Title: VIT_11s0016g01920 RNA helicase, Vitis vinifera

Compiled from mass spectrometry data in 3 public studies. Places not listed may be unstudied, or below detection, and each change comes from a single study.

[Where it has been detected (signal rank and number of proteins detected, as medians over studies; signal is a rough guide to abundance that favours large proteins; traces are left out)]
- leaf petiole (Vitis vinifera with Grapevine red blotch virus)  rank 110 of 4000 (1 study)
- leaf petiole  rank 120 of 3900 (1 study)
- young leaf (Vitis vinifera with Grapevine red blotch virus)  rank 140 of 2400 (1 study)
- young leaf  rank 150 of 2400 (1 study)
- leaf (Vitis vinifera with Grapevine red blotch virus)  rank 180 of 3000 (1 study)
- leaf  rank 210 of 2900 (1 study)
- berry mesocarp  rank 670 of 1400 (1 study)
- berry skin  rank 640 of 1000 (1 study)